## Homo sapiens ZFYVE21 – Zinc finger FYVE domain-containing protein 21

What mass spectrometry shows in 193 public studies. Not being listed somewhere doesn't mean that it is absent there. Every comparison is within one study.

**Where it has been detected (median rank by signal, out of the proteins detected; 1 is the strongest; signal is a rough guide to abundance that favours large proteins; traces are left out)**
- soleus muscle — no. 790 of 5800 (1 study)
- CHME3 cells — no. 1200 of 3800 (1 study)
- thoracic aorta — no. 2000 of 6800 (1 study)
- sensorimotor cortex — no. 1400 of 3200 (1 study)
- middle temporal gyrus — no. 1400 of 3200 (1 study)
- frontal cortex — no. 1600 of 4100 (3 studies, 1600 to 2600)
- CA1 region of hippocampus — no. 2000 of 5300 (1 study)
- brainstem — no. 1700 of 4000 (1 study)
- entorhinal cortex — no. 1900 of 4800 (1 study)
- metastatic pancreatic ductal adenocarcinoma tumor — no. 2300 of 7000 (1 study)
- parietal cortex — no. 1800 of 3700 (1 study)
- iPSC-derived macrophages — no. 2700 of 7200 (2 studies, 2600 to 2800)
- hippocampus — no. 2300 of 4700 (2 studies, 1900 to 2800)
- dorsolateral prefrontal cortex — no. 1800 of 2800 (1 study)
- 2-cell embryo — no. 2700 of 6100 (1 study)
- mammary epithelial and breast cancer cell lines — no. 2300 of 4300 (1 study)
- IMR-90 cells — no. 3100 of 7500 (1 study)
- perirhinal cortex — no. 2500 of 4900 (1 study)
- synovial membrane — no. 3100 of 7000 (1 study)
- femoral artery — no. 2300 of 3600 (1 study)
- temporal cortex — no. 2600 of 4800 (2 studies, 2400 to 2900)
- skin — no. 2300 of 3700 (1 study)
- Calu-3 cells — no. 3400 of 7400 (1 study)
- blastocyst — no. 3000 of 5800 (1 study)
- iPSC-derived midbrain dopaminergic neurons — no. 3300 of 6800 (2 studies, 2800 to 3900)
- prefrontal cortex — no. 3800 of 8500 (1 study)
- iPSC-derived astrocytes — no. 3400 of 6800 (3 studies, 3200 to 4000)
- luminal progenitor cells — no. 3200 of 5800 (1 study)
- Calu-3 cells (Homo sapiens with Severe acute respiratory syndrome coronavirus 2) — no. 3600 of 7400 (1 study)
- occipital cortex — no. 2600 of 3800 (1 study)
- iPSC-derived cardiomyocytes — no. 3900 of 8600 (2 studies, 2900 to 4800)
- retinal pigment epithelium — no. 3600 of 7100 (1 study)
- Caco-2 cells — no. 3600 of 7400 (1 study)
- dentate gyrus — no. 3000 of 4900 (1 study)
- embryonic stem cells — no. 4000 of 9000 (3 studies, 3500 to 5900)
- Caco-2 cells (Homo sapiens with Severe acute respiratory syndrome coronavirus 2) — no. 3700 of 7400 (1 study)
- skin fibroblasts — no. 3700 of 7300 (2 studies, 2200 to 5200)
- osteoblasts — no. 3600 of 7100 (1 study)
- HFFF2 cells — no. 3500 of 6700 (1 study)
- N/TERT-1 keratinocytes — no. 3600 of 6900 (1 study)
- cerebral cortex — no. 3300 of 5600 (3 studies, 2200 to 3700)
- synovial fibroblasts — no. 3400 of 6000 (1 study)
- MCF-7 cells — no. 3600 of 6400 (15 studies, middle half 2900 to 4100)
- dermal fibroblasts — no. 3400 of 5900 (3 studies, 1900 to 3500)
- germinal vesicle oocytes — no. 3500 of 6000 (1 study)
- HAP1 cells — no. 4100 of 7900 (2 studies, 3200 to 5000)
- articular chondrocytes — no. 3900 of 7200 (1 study)
- T47D cells — no. 3700 of 6400 (2 studies, 3600 to 3900)
- cultured adipocytes — no. 3600 of 6000 (1 study)
- valve interstitial cells — no. 4100 of 7600 (1 study)
- foreskin fibroblasts — no. 4000 of 7200 (1 study)
- MCF7 and T47D cells — no. 4200 of 7400 (1 study)
- SUM159PT cells — no. 3600 of 5500 (1 study)
- skin tumor — no. 3900 of 6500 (1 study)
- cholangiocytes — no. 4200 of 7500 (1 study)
- fibroblasts — no. 4200 of 7300 (3 studies, 4200 to 5100)
- iPSC-derived endothelial cells — no. 4000 of 6700 (1 study)
- HFFF-TERT fibroblasts (Homo sapiens with human cytomegalovirus) — no. 3700 of 5800 (1 study)
- bone marrow mesenchymal stromal cells — no. 3800 of 5800 (1 study)
- MIA PaCa-2 cells — no. 4300 of 7700 (2 studies, 3900 to 4700)
- induced pluripotent stem cells — no. 4400 of 7800 (8 studies, middle half 3800 to 4600)
- SW1990 cells — no. 4200 of 7000 (1 study)
- RKO cells — no. 4200 of 7000 (1 study)
- PC-3 cells — no. 4800 of 9000 (1 study)
- fibroblasts (Homo sapiens with Murine respirovirus) — no. 4300 of 7300 (1 study)
- iPSC-derived astrocytes (Homo sapiens with JC polyomavirus) — no. 4400 of 7600 (1 study)
- heart left ventricle — no. 4200 of 6800 (2 studies, 3300 to 5000)
- cerebral organoids — no. 4500 of 7800 (1 study)
- skin organoid epidermis — no. 4300 of 7100 (1 study)
- BT-549 cells — no. 4300 of 7000 (1 study)
- SW1463 cells — no. 4700 of 8600 (1 study)
- endothelial colony forming cells — no. 4700 of 8300 (1 study)
- LPS141 cells — no. 4700 of 8200 (1 study)
- white matter — no. 4300 of 6900 (1 study)
- Hs 578T cells — no. 3900 of 5600 (2 studies, 3800 to 3900)
- HT-29 cells — no. 4300 of 6800 (1 study)
- COR-L24 cells — no. 4800 of 8500 (1 study)
- AsPC-1 cells — no. 4200 of 6700 (1 study)
- NCI-H660 cells — no. 5100 of 9500 (1 study)
- kidney tubular epithelial cells — no. 5000 of 9200 (1 study)
- HMC3 cells — no. 4700 of 8100 (2 studies)
- BLM cells — no. 4600 of 7700 (1 study)
- Flp-In 293 cells — no. 4600 of 7700 (1 study)
- GP2d cells — no. 4200 of 6200 (1 study)
- bone marrow mesenchymal stem cells — no. 4500 of 7100 (1 study)
- liver — no. 4600 of 7500 (2 studies, 4300 to 4900)
- HUVEC — no. 4500 of 7300 (2 studies, 3700 to 5400)
- ARPE-19 cells — no. 4900 of 8300 (1 study)
- MDA-MB-231 cells — no. 4100 of 5900 (5 studies, 1800 to 4400)
- embryoid bodies — no. 5200 of 9500 (1 study)
- 1321N1 cells — no. 5600 of 11000 (1 study)
- LX-2 cells — no. 4600 of 7300 (2 studies, 4200 to 4900)
- SK-MEL-2 cells — no. 4800 of 8000 (1 study)
- cervical squamous cell carcinoma cells — no. 4300 of 6300 (1 study)
- myocardium — no. 4200 of 6000 (1 study)
- cultured breast cell line — no. 4500 of 6900 (1 study)
- lung — no. 5400 of 9800 (2 studies, 4900 to 5800)
- HCT116 cells — no. 5100 of 8700 (5 studies, 4400 to 6100)
- lung endothelial cells — no. 5000 of 8500 (1 study)
- pancreatic tumor — no. 5000 of 8200 (2 studies, 4800 to 5100)
- LNCaP cells — no. 4800 of 7800 (2 studies, 3800 to 5800)
- Jurkat cells — no. 4800 of 7500 (3 studies, 4000 to 4800)
- hepatic stellate cells — no. 4400 of 6400 (1 study)
- A549-ACE2 cells (Homo sapiens with Severe acute respiratory syndrome coronavirus 2) — no. 4400 of 6300 (1 study)
- microglia — no. 4700 of 7200 (1 study)
- trophectoderm-like cells — no. 5100 of 8600 (1 study)
- aortic endothelial cells — no. 5100 of 8600 (1 study)
- liver sinusoidal endothelial cells — no. 4600 of 6800 (1 study)
- HEK293 cells — no. 4900 of 7700 (6 studies, 2800 to 5800)
- OV231 cells — no. 4700 of 7200 (1 study)
- proximal tubular epithelial cells — no. 4400 of 6400 (1 study)
- GSC456 glioblastoma stem cells — no. 4700 of 7000 (1 study)
- breast tumor — no. 4600 of 6700 (1 study)
- A431 cells — no. 5000 of 8000 (2 studies, 4700 to 5300)
- A549 cells — no. 4800 of 7500 (3 studies, 4000 to 5500)
- NCI-H2030 cells — no. 5000 of 7900 (1 study)
- AML cells — no. 4600 of 6600 (1 study)
- mesangial cells — no. 4700 of 6800 (1 study)
- OV81.2 cells — no. 4800 of 7200 (1 study)
- HEK293T cells — no. 5300 of 8500 (4 studies, 3900 to 5500)
- cardiac endothelial cells — no. 5200 of 8400 (1 study)
- SW480 cells — no. 5400 of 8800 (2 studies, 5200 to 5500)
- kidney endothelial cells — no. 5300 of 8500 (1 study)
- ovarian tumor — no. 5500 of 8900 (1 study)
- DAOY cells — no. 4900 of 7000 (1 study)
- Ewing sarcoma cells — no. 5000 of 7300 (1 study)
- blood outgrowth endothelial cells — no. 5300 of 8300 (1 study)
- SH-SY5Y cells — no. 5400 of 8400 (1 study)
- A2780 cells — no. 5000 of 7300 (1 study)
- HEK293 Flp-In cells — no. 5400 of 8400 (1 study)
- BT-474 cells — no. 5300 of 8000 (2 studies, 3800 to 6800)
- OCI-Ly1 cells — no. 5300 of 7900 (1 study)
- HT-1080 cells — no. 5600 of 8900 (1 study)
- SU.86.86 cells — no. 5300 of 7900 (1 study)
- 1BR3-hTERT cells — no. 5100 of 7400 (1 study)
- brain endothelial cells — no. 5500 of 8500 (1 study)
- SK-MEL-28 cells — no. 6300 of 11000 (1 study)
- 293T cells — no. 5300 of 7600 (1 study)
- liver endothelial cells — no. 5600 of 8400 (1 study)
- SK-MEL-147 cells — no. 5500 of 8000 (1 study)
- KYSE-270 cells — no. 5600 of 8300 (1 study)
- PANC-1 cells — no. 5700 of 8400 (1 study)
- HepG2 cells — no. 5700 of 8200 (3 studies, 4800 to 5900)
- LS180 cells — no. 6700 of 11000 (1 study)
- Huh7 cells — no. 6500 of 10000 (2 studies, 6300 to 6800)
- MDA-MB-468 cells — no. 6700 of 11000 (1 study)
- U2OS cells — no. 6100 of 8700 (1 study)

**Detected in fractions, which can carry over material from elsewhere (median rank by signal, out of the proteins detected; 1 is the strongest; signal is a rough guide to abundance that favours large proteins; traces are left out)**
- IMR-90 cells, insoluble fraction — no. 1700 of 7300 (1 study)

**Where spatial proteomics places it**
- nucleus (UniProt gives cell junction and focal adhesion) — NCI-H1975 cells, NCI-H2009 cells
- cytosol, including cytoskeleton — HCC827 cells
- golgi apparatus (UniProt gives cell junction and focal adhesion) — SGBS adipocytes

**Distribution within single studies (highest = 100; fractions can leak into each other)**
- thyroid cancer cells 100, central nervous system cancer cell lines 72, upper aerodigestive tract cancer cell lines 68, pancreas cancer cell lines 60, down to haematopoietic and lymphoid cancer cell lines 30
- MCF7 cells 100, LCC2 cells 54, HCC1187 cells 40, HCC1954 cells 39, down to HCC1569 cells 22
- MCF7 cells 100, T47D cells 58, CAL-51 cells 53, HCC1419 cells 48, down to SUM149PT cells 36
- induced pluripotent stem cells 100, RKO cells 55, HT-29 cells 50
- A3 cells 100, CCRF-CEM cells 80, HPB-ALL cells 75, TMD5 cells 73, down to ALL-PO cells 30
- CAL-33 cells 100, Jurkat cells 56, HEK293T cells 42, SK-N-AS cells 41
- MCF7 cells 100, LPS141 cells 32, SK-MEL-2 cells 29, BLM cells 29, down to K562 cells 11

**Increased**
- STBD1 siRNA knockdown vs control siRNA, in human clear cell renal cell carcinoma (ccRCC) cell line cells: 1.8x (n=3)
- embryoid body differentiation vs undifferentiated stem cells, in embryoid bodies differentiated from human HS980 embryonic stem cells vs human HS980 embryonic stem cells: 1.5x (n=3)
- MG132 (from 2 h after infection) vs no MG132, in vaccinia virus infection at 12 h, in human HFFF-TERT fibroblasts: 1.4x (n=3)
- serum starvation (0.01% FBS, 1 day) vs complete medium, in proliferative early-passage human IMR90 lung fibroblasts: 1.7x (n=3)
- iPSC 201B7 vs parental dermal fibroblasts, in human induced pluripotent stem cells 201B7 vs human dermal fibroblasts HDF1388 in culture: quantified only in iPSC (n=3)
- day 17 of differentiation vs day 0, in human induced pluripotent stem cells differentiated into keratinocytes in culture: 1.7x (n=5)
- ATP6V1E1 knockdown vs non-targeting control, in lysosomes isolated by Lyso-IP from human K562 CRISPRi cells (total lysosomal extract): 1.4x (n=3)
- palbociclib (7 days) vs DMSO, in serum-containing medium, in human MDA-MB-231 breast cancer cells: 2.1x (n=2)
- palbociclib (7 days) vs DMSO, serum-free medium for the last 24 h, in human MDA-MB-231 breast cancer cells: 1.5x (n=3)
- 5 uM brequinar (24 h) vs DMSO, in human PaTu-8988T pancreatic cancer cells: 1.5x (n=3)
- day 8 vs day 0 of neuronal induction, 2D culture, in human ReNcell neural stem cells differentiated into neurons: 1.8x (n=2)
- day 18 vs day 0 of neuronal induction, 2D culture, in human ReNcell neural stem cells differentiated into neurons: 2x (n=2)
- day 18 vs day 0 of neuronal induction, 3D culture, in human ReNcell neural stem cells differentiated into neurons: 1.5x (n=2)
- semantic dementia vs non-demented controls, in laser-microdissected grey matter of temporal cortex from human post-mortem brain: 1.8x (n=22)
- chloroquine vs untreated, in small extracellular vesicles from human triple-negative breast cancer cells: 1.4x (n=3)
- aging vs control, in human WI-38 fibroblast cells: 1.5x

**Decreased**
- triple-negative breast tumor vs matched adjacent non-tumor tissue, in surgically resected breast tissue from patients with triple-negative breast cancer: 1.9x (n=9)
- cortical organoids (IDMA medium) vs undifferentiated iPSCs, in 10-week cortical organoids differentiated from human induced pluripotent stem cells vs human induced pluripotent stem cells (UCLiOO017-A-1 line): quantified only in iPSC (n=3)
- covalent PIN1 inhibitor CL41 vs DMSO, in cultured human cells: 1.4x (n=2)
- embryoid bodies vs iPSCs, in embryoid bodies differentiated from human hi12 iPSCs vs human hi12 induced pluripotent stem cells: 1.3x (n=3)
- auxin-induced UPF1 depletion (24 h) vs DMSO, in human HCT116 cells with auxin-inducible degron-tagged UPF1: 1.6x (n=4)
- diclofenac plus interleukin-6 vs interleukin-6 alone, in human HepG2 hepatoma cells: 1.6x (n=3)
- diclofenac vs DMSO vehicle, in human HepG2 hepatoma cells: 1.9x (n=3)
- narciclasine (24 h) vs DMSO, in human HMC3 microglial cells: 1.8x (n=3)
- Torin2 (24 h) vs DMSO, in human HMC3 microglial cells: 2.2x (n=3)
- RSL3 vs vehicle (DMSO), in human HT-1080 fibrosarcoma cells: 1.5x (n=3)
- 10 µM DUBTAC A1 (48 h) vs DMSO, in human Huh7 cells: 1.5x (n=3)
- induced hepatocytes vs iPSCs, both control, in induced hepatocytes differentiated from human iPSCs in culture vs human induced pluripotent stem cells: 1.7x (n=5)
- Ngn2-induced neurons (18 days) vs hiPSCs, in human hiPSC-derived Ngn2-induced neurons vs human hiPSCs: 2.2x (n=2)
- day 1 vs day 0 of neuronal differentiation, in H9 human embryonic stem cells differentiating into induced neurons by NGN2 induction: 1.7x (n=2)
- day 2 vs day 0 of neuronal differentiation, in H9 human embryonic stem cells differentiating into induced neurons by NGN2 induction: 1.7x (n=2)
- day 4 vs day 0 of neuronal differentiation, in H9 human embryonic stem cells differentiating into induced neurons by NGN2 induction: 1.6x (n=2)
- day 6 vs day 0 of neuronal differentiation, in H9 human embryonic stem cells differentiating into induced neurons by NGN2 induction: 1.6x (n=2); this study has 3 more such comparisons
- day 7 of neuronal induction vs undifferentiated iPSCs, in human iPSC-derived cells carrying doxycycline-inducible NGN2, cultured feeder-free: 2.8x (n=3)
- day 14 of neuronal induction vs undifferentiated iPSCs, in human iPSC-derived cells carrying doxycycline-inducible NGN2, cultured feeder-free: 2.5x (n=3)
- lesional vs non-lesional skin of psoriasis patients, in laser-microdissected inner epidermis (excluding stratum corneum) of human skin biopsies: 1.9x (n=8)
- lesional psoriasis skin vs healthy control skin, in laser-microdissected inner epidermis (excluding stratum corneum) of human skin biopsies: 3.1x (n=8)
- day 3 of neuronal differentiation vs undifferentiated iPSCs, in human KOLF2.1J iPSCs differentiated into neurons in culture: 1.5x (n=5)
- day 7 of neuronal differentiation vs undifferentiated iPSCs, in human KOLF2.1J iPSCs differentiated into neurons in culture: 2.1x (n=5)
- day 10 of neuronal differentiation vs undifferentiated iPSCs, in human KOLF2.1J iPSCs differentiated into neurons in culture: 1.5x (n=5)
- day 14 of neuronal differentiation vs undifferentiated iPSCs, in human KOLF2.1J iPSCs differentiated into neurons in culture: 2x (n=5); this study has 2 more such comparisons
- day 4 of differentiation vs day 0 iPSCs, in human Ff-I01 iPSCs differentiated into hepatocyte-like cells in 2D culture: 2.1x (n=2)
- day 7 of differentiation vs day 0 iPSCs, in human Ff-I01 iPSCs differentiated into hepatocyte-like cells in 2D culture: 2.3x (n=3)
- day 9 of differentiation vs day 0 iPSCs, in human Ff-I01 iPSCs differentiated into hepatocyte-like cells in 2D culture: 1.6x (n=3)
- day 11 of differentiation vs day 0 iPSCs, in human Ff-I01 iPSCs differentiated into hepatocyte-like cells in 2D culture: 1.4x (n=3); this study has 3 more such comparisons
- hepatocellular carcinoma tumor vs adjacent non-tumor tissue, in liver tissue from patients with hepatocellular carcinoma: 1.8x (n=124)
- compound T (48 h) vs DMSO, in human LNCaP cells: 2.2x (n=3)
- tamoxifen-resistant (TAMR) vs parental, both serum-starved and unstimulated, in human MCF7 breast cancer cells: 1.5x (n=3)
- day 10 vs day 1 of differentiation, with IGF1, in primary human myotubes differentiated in culture from skeletal muscle myoblasts in serum-free medium: 2.9x (n=4)
- wheldone (1 µM, 24 h) vs DMSO, in human OV231 ovarian cancer cells: 1.9x (n=3)
- wheldone (1 µM, 24 h) vs DMSO, in human OV81.2 ovarian cancer cells: 1.8x (n=3)
- TBXT-inhibiting DARPin D4 vs control DARPin E3_5, both with IGFBP3 knockout, in human UM-Chor1 chordoma cells expressing Cas9: 1.8x (n=3)

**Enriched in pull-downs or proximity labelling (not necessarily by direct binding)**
- DOR-APEX2 pull-down vs cytoplasmic GFP-APEX2 pull-down, both with non-targeting siRNA, in streptavidin pull-downs of APEX2-biotinylated proteins from human HEK293 Flp-In cells: 2.7x (n=3)
- endosome APEX2 (2xFYVE) vs cytosolic APEX2 (NES), in streptavidin pull-downs of APEX2-biotinylated proteins from human HEK293T cells: 6.8x (n=3)

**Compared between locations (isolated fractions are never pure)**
- isolated cerebral vessels vs bulk cortical tissue, in cortical brain tissue of healthy adult humans: 9.5x lower (n=4)
- immortalized HCMEC/D3 cells vs primary HBMVEC, in Homo sapiens: 1.8x lower (n=3)
- HT-29 cells vs iPSCs, in Homo sapiens: 1.9x lower (n=3)
- RKO cells vs iPSCs, in Homo sapiens: 1.8x lower (n=3)

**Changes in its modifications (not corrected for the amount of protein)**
- S17 phosphorylation (Q9BQ24): MRTX1257 (72 h) vs DMSO, in human NCI-H358 lung cancer cells: 1.6x higher (n=4)
- S17 phosphorylation (Q9BQ24): Salmonella infection (30 min) vs uninfected, in human HCT116 cells: 1.7x lower (n=3)
- S17 phosphorylation (Q9BQ24): 4 days vs 0 min of differentiation, in human pluripotent stem cells differentiating into cerebral organoids: 2.1x lower (n=4)
- S17 phosphorylation (Q9BQ24): 8 days vs 0 min of differentiation, in human pluripotent stem cells differentiating into cerebral organoids: 2x lower (n=4)